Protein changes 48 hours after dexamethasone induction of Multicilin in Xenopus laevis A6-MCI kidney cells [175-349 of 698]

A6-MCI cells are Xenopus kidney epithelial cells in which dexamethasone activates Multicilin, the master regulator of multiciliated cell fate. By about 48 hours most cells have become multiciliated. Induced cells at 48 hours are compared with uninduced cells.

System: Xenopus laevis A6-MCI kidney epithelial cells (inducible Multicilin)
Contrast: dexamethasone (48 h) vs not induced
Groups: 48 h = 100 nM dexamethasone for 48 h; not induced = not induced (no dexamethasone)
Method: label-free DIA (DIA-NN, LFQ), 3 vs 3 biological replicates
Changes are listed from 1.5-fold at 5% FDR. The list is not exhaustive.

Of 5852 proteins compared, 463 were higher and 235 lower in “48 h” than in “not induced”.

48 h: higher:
Symbol,Protein id,Protein,Fold change,Same direction in
gk.S,Q7SZS6,glycerol kinase,3.4-fold,3/3
gprc5cl1.L,A0A1L8ETG6,G-protein coupled receptor family C group 5 member C isoform X1,3.3-fold,3/3
lztfl1.L,Q7ZXF9,Leucine zipper transcription factor-like protein 1,3.3-fold,3/3
spag1.S,A0A8J0T515,Sperm-associated antigen 1 isoform X1,3.2-fold,3/3
hsp90aa1.1.L,A0A8J0TIE7,Heat shock protein HSP 90-alpha isoform X1,3.2-fold,3/3
anxa13.L,Q6DFJ4,Annexin,3.1-fold,3/3
tbx2-a,Q9IBC8,T-box transcription factor TBX2-A,3.1-fold,3/3
LOC108717227,A0A1L8GBV7,Cytochrome P450 2K4,3.1-fold,3/3
oscp1.L,Q5EAW7,MGC85074 protein,3.1-fold,3/3
rfk.S,Q7ZWQ3,riboflavin kinase,3-fold,3/3
anxa1.2.L,Q6DKC4,Annexin,3-fold,3/3
h2az2,Q6GM74,Histone H2A.V,3-fold,3/3
tcp11l2.L,A0A1L8GY49,T-complex protein 11-like protein 2 isoform X1,3-fold,3/3
LOC108716574,A0A8J1KMM2,Kinesin-like protein KIF16B isoform X1,3-fold,3/3
sptlc3.S,Q2TAS1,MGC130979 protein,3-fold,3/3
cfap36,Q7T0S7,Cilia- and flagella-associated protein 36,2.9-fold,3/3
scaper.S,A0A8J1MS97,S phase cyclin A-associated protein in the endoplasmic reticulum isoform X1,2.9-fold,3/3
tulp3.L,Q6DEE2,TUB like protein 3 L homeolog,2.9-fold,3/3
txlna.L,A0A8J0U6Z5,Alpha-taxilin isoform X1,2.9-fold,3/3
slc25a18.S,A0A8J1MQY6,Mitochondrial glutamate carrier 1,2.9-fold,3/3
dnaaf10,Q5M7F6,Dynein axonemal assembly factor 10,2.8-fold,3/3
eps8l2.L,A0A1L8GJJ0,Epidermal growth factor receptor kinase substrate 8-like protein 2,2.8-fold,3/3
slc1a5.S,Q6GM93,Amino acid transporter,2.8-fold,3/3
LOC108705278,A0A310UAW1,Cardiotrophin-1,2.8-fold,3/3
leng9.L,A0A1L8FNE0,Leukocyte receptor cluster (LRC) member 9 L homeolog isoform X1,2.8-fold,3/3
rab24.L,Q66KZ7,MGC85288 protein,2.8-fold,3/3
crip1.L,Q66L06,Cysteine-rich intestinal protein 1,2.8-fold,3/3
zc2hc1a.L,A0A8J0VLC7,Zinc finger C2HC domain-containing protein 1A-like,2.7-fold,3/3
slc25a22l.L,A0A1L8HDZ5,Mitochondrial glutamate carrier 1,2.7-fold,3/3
LOC108701206,A0A8J0TLT0,Centrosomal protein of 112 kDa-like isoform X1,2.7-fold,3/3
LOC108699933,A0A8J1LP37,Cilia- and flagella-associated protein 77,2.7-fold,3/3
sult6b1.1.S,A0A1L8G274,Sulfotransferase,2.7-fold,3/3
txndc9.L,A0A1L8HGV4,Thioredoxin domain containing 9 L homeolog isoform X1,2.7-fold,3/3
bdh1a.S,A0A8J0VG18,"D-beta-hydroxybutyrate dehydrogenase, mitochondrial isoform X1",2.7-fold,3/3
kifap3.L,Q6GMZ7,Kinesin-associated protein 3 L homeolog,2.6-fold,3/3
h2ax.L,A0A1L8FLF8,Histone H2A,2.6-fold,3/3
arl3,Q8QHI3,ADP-ribosylation factor-like protein 3,2.6-fold,3/3
glul-like.1.S,Q7SZ38,Glutamine synthetase,2.6-fold,3/3
LOC108711741,A0A1L8H372,Histidine N-acetyltransferase,2.6-fold,3/3
LOC108717095,A0A8J0VDD8,PAS domain-containing serine/threonine-protein kinase isoform X1,2.6-fold,3/3
LOC108717228,A0A1L8GC81,Cytochrome P450 2K6,2.6-fold,3/3
wars1.S,Q7ZWT7,"Tryptophan--tRNA ligase, cytoplasmic",2.6-fold,3/3
katnb1.S,Q7ZYI4,Katanin p80 WD40 repeat-containing subunit B1,2.5-fold,3/3
cep41-b,A0JPH7,Centrosomal protein of 41 kDa B,2.5-fold,3/3
ppp2r3c.L,A0A8J0T8H1,Serine/threonine-protein phosphatase 2A regulatory subunit B'' subunit gamma isoform X1,2.5-fold,3/3
pof1b.L,A0A8J1LI08,Protein POF1B isoform X1,2.5-fold,3/3
sri.L,A2VDA2,LOC100037199 protein,2.5-fold,3/3
LOC108699905,A0A8J1LPG1,G-protein-signaling modulator 1 isoform X1,2.5-fold,3/3
LOC108711189,A0A1L8GZE0,SRSF protein kinase 2 isoform X1,2.5-fold,3/3
cdk1-a,P35567,Cyclin-dependent kinase 1-A,2.5-fold,3/3
lmo7.S,A0A8J1MBW8,Uncharacterized protein LOC100037140 isoform X1,2.5-fold,3/3
rab34.L,A0A8J0UDZ5,Ras-related protein Rab-34 isoform X1,2.5-fold,3/3
slc3a2.L,Q7ZYQ1,MGC53951 protein,2.5-fold,3/3
kif3a.S,A0A8J0URZ0,Kinesin-like protein,2.5-fold,3/3
slc1a5.L,A0JPH6,Amino acid transporter,2.5-fold,3/3
rcc1.S,A0A8J0UI60,Regulator of chromosome condensation isoform X1,2.4-fold,3/3
ankrd35.L,A0A8J0TE89,Ankyrin repeat domain-containing protein 35 isoform X1,2.4-fold,3/3
tubb4,P30883,Tubulin beta-4 chain,2.4-fold,3/3

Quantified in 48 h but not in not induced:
Symbol,Accession,Protein,Replicates detected
spag17.L,A0A8J1M6N2,Sperm-associated antigen 17 isoform X1,3/3
ccdc63.L,A0A8J1L5Z8,Coiled-coil domain containing 63 L homeolog isoform X1,3/3
LOC108717279,A0A1L8GCH7,Golgin subfamily A member 6-like protein 7,3/3
cep78.L,A0A1L8HYF6,Centrosomal protein of 78 kDa,3/3
rsph1.L,Q5PPX1,LOC496054 protein,3/3
cfap45.S,A0A8J0TNM4,Cilia- and flagella-associated protein 45,3/3
LOC108714161,A0A1L8GLH4,Dynein regulatory complex subunit 7,3/3
cimip2b,A9JS51,Ciliary microtubule inner protein 2B,3/3
rad50.S,A0A1L8GVF0,DNA repair protein RAD50.S,3/3
traf3ip1.L,A0A1L8EWR0,TRAF3-interacting protein 1,3/3
dnai4,Q6GPB9,Dynein axonemal intermediate chain 4,3/3
LOC108719383,A0A1L8FZT2,Fibrocystin-L,3/3
LOC108696760,A0A8J1L7P4,Uncharacterized protein LOC108696760,3/3
rsph14.L,A0A1L8I0A3,Radial spoke head 14 homolog,3/3
nphp1.L,Q6INQ5,MGC81377 protein,3/3
ccdc170.L,A0A1L8G7H6,Coiled-coil domain-containing protein 170,3/3
mapk15,Q501Q9,Mitogen-activated protein kinase 15,3/3
ccdc13.L,A0A1L8FV03,Coiled-coil domain-containing protein 13 isoform X1,3/3
LOC108707797,A0A8J1M8F7,Cilia- and flagella-associated protein 91,3/3
gas8.S,Q4KLW4,Dynein regulatory complex subunit 4,3/3
LOC108718513,A0A8J1KXW5,"Dynein heavy chain 5, axonemal isoform X1",3/3
LOC108700795,A0A1L8ES27,Leucine-rich repeat-containing protein 46 isoform X1,3/3
dync2i1.L,A0A1L8FVD3,Cytoplasmic dynein 2 intermediate chain 1 isoform X1,3/3
spef1,Q0IH24,Sperm flagellar protein 1,3/3
LOC108696555,A0A1L8FM67,Uncharacterized protein LOC108696555 isoform X1,3/3
cby1.S,A0A8J0UZK3,chibby homolog 1 S homeolog isoform X1,3/3
tekt3.S,Q5M7C9,Tektin,3/3
dnah11.L,A0A8J0VGA5,"Dynein heavy chain 11, axonemal",3/3
cabcoco1.L,A0A1L8FIT8,Ciliary-associated calcium-binding coiled-coil protein 1,3/3
ttll5.L,A0A1L8F998,Tubulin polyglutamylase TTLL5,3/3
cfap44.L,A0A1L8HBU3,Cilia- and flagella-associated protein 44,3/3
fank1.L,A0A1L8FJ38,Fibronectin type 3 and ankyrin repeat domains protein 1,3/3
hydin.S,A0A1L8GF23,Hydrocephalus-inducing protein homolog,3/3
ccdc15.S,Q2TAT1,Coiled-coil domain containing 15 S homeolog,3/3
LOC108718789,A0A1L8I2Y5,Kinesin-like protein KIF27,3/3
dnah3.S,A0A1L8EQI5,"Dynein heavy chain 3, axonemal",3/3
cfap210.L,A0A1L8EW53,Coiled-coil domain-containing protein 173,3/3
LOC108714094,A0A1L8GL09,Meckelin,3/3
rsph3.L,Q08B05,LOC100158369 protein,3/3
spef2.L,Q5M7F7,LOC496211 protein,3/3
LOC108698814,A0A1L8FA64,Coiled-coil domain-containing protein 170,3/3
LOC108701889,A0A8J0TPG0,IQ domain-containing protein K,3/3
LOC108711037,A0A1L8GY67,Cilia- and flagella-associated protein 54 isoform X1,3/3
dnah10.L,A0A8J1L1A4,"Dynein heavy chain 10, axonemal isoform X1",3/3
tekt3.L,Q7T0V0,Tektin,3/3
mdh1b.L,A0A1L8EWZ9,Malate dehydrogenase 1B,3/3
LOC108704211,A0A8J0TWB4,Uncharacterized protein C16orf96 homolog isoform X1,3/3
iqce.L,A0A1L8EXP2,IQ domain-containing protein E,3/3
c7orf57.L,A0A1L8FWR7,Uncharacterized protein C7orf57,3/3
plk1.L,A0A1L8EYC7,Serine/threonine-protein kinase PLK,3/3
mycbpap.L,Q32NR1,MGC130930 protein,3/3
naaa.L,Q66KI1,ceramidase,3/3
LOC108695691,A0A8J1L902,Cilia- and flagella-associated protein 58,3/3
cibar2b.S,A0A8J1KIH0,CBY1-interacting BAR domain-containing protein 2,3/3
pde9a.S,Q4KL87,MGC116558 protein,3/3
LOC108701177,A0A1L8EUZ5,Testis-expressed protein 47 isoform X1,3/3
cep70.L,Q5HZ81,Centrosomal protein of 70 kDa,3/3
LOC108716836,A0A8J1KNM5,Adenylate kinase 9-like isoform X1,3/3
prxl2c.S,A5D8L9,LOC100049742 protein,3/3

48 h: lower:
Symbol,Accession,Protein,Fold change,Same direction in
lgals9b.L,A0A1L8F875,Galectin-9B isoform X2,2-fold,3/3
acaca.S,A0A1L8H7I7,acetyl-CoA carboxylase,2-fold,3/3
cd63.S,Q7SY95,Tetraspanin,2-fold,3/3
LOC108711345,A0A1L8H094,Proprotein convertase subtilisin/kexin type 5 isoform X1,2-fold,3/3
ifngr1.S,A0A1L8G2F8,Interferon gamma receptor 1,2-fold,3/3
dhcr7,Q7ZXH1,7-dehydrocholesterol reductase,2-fold,3/3
cic.L,A0A8J0TCX3,protein capicua homolog isoform X1,2-fold,3/3
lmcd1.S,A0A1L8GHJ9,LIM and cysteine-rich domains protein 1,2-fold,3/3
LOC108706611,A0A8J0UAR5,Microtubule-associated tumor suppressor 1 homolog,2-fold,3/3
lipa.L,Q3KQ76,Lipase,2-fold,3/3
sh3bp4-b,Q6NU51,SH3 domain-binding protein 4-B,2-fold,3/3
lmnb1.S,P09010,Lamin-B1.S,1.9-fold,3/3
cd63.L,Q6DCP2,Tetraspanin,1.9-fold,3/3
tuba4b.L,Q6DD58,Tubulin alpha chain,1.9-fold,3/3
add1.L,A0A8J1MQ78,Alpha-adducin isoform X1,1.9-fold,3/3
a2m.S,A0A8J0QF15,Alpha-2-macroglobulin S homeolog precursor,1.9-fold,3/3
LOC414539,A0A1L8F3U3,Kunitz-type serine protease inhibitor,1.9-fold,3/3
lmnb1.L,Q8AVZ3,Lamin B1 L homeolog,1.9-fold,3/3
eif2ak3.S,A0A8J0UAD4,Eukaryotic translation initiation factor 2-alpha kinase 3 isoform X1,1.9-fold,3/3
trip13.L,A0A1L8FWZ2,Pachytene checkpoint protein 2 homolog,1.9-fold,2/2
creg1.L,A0A1L8HC47,protein CREG1 isoform X1,1.9-fold,3/3
mcm5-a,P55862,DNA replication licensing factor mcm5-A,1.9-fold,3/3
LOC108696552,A0A1L8FM38,Golgi integral membrane protein 4 isoform X1,1.9-fold,3/3
septin6.S,A0A8J0TPF8,Septin,1.9-fold,3/3
LOC108718208,A0A1L8G556,"Alpha-1,4-N-acetylglucosaminyltransferase",1.9-fold,3/3
plxnb2.L,A0A1L8GZ01,Plexin-B2,1.9-fold,3/3
epb41l3.L,A0A8J0VEH1,Erythrocyte membrane protein band 4.1-like 3 L homeolog isoform X1,1.9-fold,3/3
LOC108699321,A0A1L8FBB8,Pentraxin family member,1.9-fold,3/3
LOC108706811,A0A1L8HMY2,Signal-transducing adaptor protein 2,1.9-fold,3/3
tspan1.L,Q5HZS3,Tetraspanin,1.9-fold,3/3
aacs.S,A0A1L8HQJ8,Acetoacetyl-CoA synthetase,1.9-fold,3/3
LOC108703278,A0A1L8ERF2,Uncharacterized protein LOC108703278,1.8-fold,3/3
LOC108699444,A0A8J1LJB5,E3 ubiquitin-protein ligase RNF213 isoform X1,1.8-fold,3/3
btn2a1.S,Q640J0,Butyrophilin subfamily 2 member A1 S homeolog precursor,1.8-fold,3/3
ahr.L,Q4QY31,Aryl hydrocarbon receptor,1.8-fold,3/3
tmc6.L,A0A1L8ETX5,Transmembrane channel-like protein,1.8-fold,3/3
hmgcs1.S,A0A1L8HRN9,Hydroxymethylglutaryl-CoA synthase,1.8-fold,2/2
antxr2.S,A0A8J0UBH7,Anthrax toxin receptor,1.8-fold,3/3
tuba5.L,A0A1L8HEI6,Tubulin alpha chain,1.8-fold,3/3
LOC108712726,A0A8J1MQM3,Trans-Golgi network integral membrane protein 2 isoform X1,1.8-fold,3/3
tor4a-a,Q0IHC5,Torsin-4A-A,1.8-fold,2/2
LOC108717011,A0A8J1KPM6,TRAF2 and NCK-interacting protein kinase isoform X1,1.8-fold,3/3
brox.S,A0A1L8G180,BRO1 domain-containing protein BROX,1.8-fold,3/3
LOC108719445,A0A8J1KZ80,"1-phosphatidylinositol 4,5-bisphosphate phosphodiesterase gamma",1.8-fold,3/3
XB5872576.L,B0BLY9,LOC100137716 protein,1.8-fold,3/3
plscr2.S,A0A8J1KRU5,Phospholipid scramblase,1.8-fold,3/3
ctss.S,Q6DE57,Cathepsin S,1.8-fold,2/2
csrp2.L,Q68FI9,Cysteine and Glycine rich protein 2 L homeolog isoform X1,1.8-fold,3/3
LOC108711733,A0A8J1MQC5,A.superbus venom factor 1,1.8-fold,3/3
LOC108712637,A0A1L8GRD7,Synaptopodin,1.8-fold,3/3
LOC108707914,A0A8J0UGB4,Filamin A-interacting protein 1-like isoform X3,1.8-fold,3/3
MGC82347,Q6INM6,Cathepsin D,1.8-fold,3/3
XB5740125.L,Q5PQ10,LOC496019 protein,1.8-fold,3/3
LOC108698286,A0A8J0TI39,NADPH oxidase 1-like,1.8-fold,3/3
osbpl8.L,A0A8J1MKK2,Oxysterol-binding protein,1.8-fold,3/3
fen1-a,P70040,Flap endonuclease 1-A,1.8-fold,3/3
zgpat,Q5U4Z3,Zinc finger CCCH-type with G patch domain-containing protein,1.8-fold,2/2
chmp2a,Q6IP52,Charged multivesicular body protein 2a,1.8-fold,3/3